## Mus musculus Kif17 – Kinesin-like protein KIF17 [Q99PW8]

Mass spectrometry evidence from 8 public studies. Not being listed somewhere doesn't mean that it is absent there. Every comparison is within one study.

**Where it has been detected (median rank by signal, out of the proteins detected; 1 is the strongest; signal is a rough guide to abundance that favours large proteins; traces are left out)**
- round spermatids: rank 3100 of 6100 (2 studies, 2900 to 3400)
- testis: rank 3000 of 5500 (4 studies, 1900 to 3100)

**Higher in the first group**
- sorted male germ cells from mouse testis; round spermatids vs late diplotene spermatocytes: quantified only in Round spermatids (n=3)

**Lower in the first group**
- cytoplasmic fraction of bone marrow cells from INR leukemic mice co-cultured with bone marrow endothelial cells; Compound 27 Elovl1 inhibitor (5 days) vs vehicle: 5.8-fold (n=3)
- testes of adult mice; Mov10l1 conditional knockout vs littermate control: 2.4-fold (n=5)
- testis of six-week-old male C57 mice; NHWD870 (4 mg/kg, 3 weeks) vs untreated: 1.6-fold (n=3)